Tauro-beta-muricholic acid

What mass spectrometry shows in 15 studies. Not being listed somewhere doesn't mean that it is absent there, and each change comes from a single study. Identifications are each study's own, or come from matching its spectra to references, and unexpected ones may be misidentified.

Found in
* cecal contents (Mus musculus) [3 studies]
* feces (Homo sapiens) [2 studies]
* liver (Mus musculus) [2 studies]
* small intestine contents (Mus musculus) [2 studies]
* duodenum (Homo sapiens with microbial community) [1 study]
* jejunum (Homo sapiens with microbial community) [1 study]
* jejunum lumen (Homo sapiens) [1 study]
* blood serum (Homo sapiens) [1 study]
* urine (Homo sapiens) [1 study]
* gut contents (Mus musculus) [1 study]
* ileum (Mus musculus) [1 study]
* cecal contents (Mus musculus with Lactiplantibacillus plantarum) [1 study]
* feces (Mus musculus) [1 study]
* gallbladder (Mus musculus) [1 study]
* intestine (Mus musculus) [1 study]

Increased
* cecal contents of 129S6/SvEvTac mice | high-fat diet (placebo water) vs chow diet | 19-fold (n=4)
* cecal contents of C57BL/6J mice | high-fat diet (placebo water) vs chow diet | 160-fold (n=3)

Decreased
* liver of mice | hepatocyte TCF7L2 DNA-binding domain deletion vs wild type, both on a choline-deficient high-fat diet | 2.1-fold (n=8)
* small intestinal contents of adult female C57BL/6 mice | cholic acid supplemented chow vs standard chow, no antibiotic | 2.1-fold (n=12)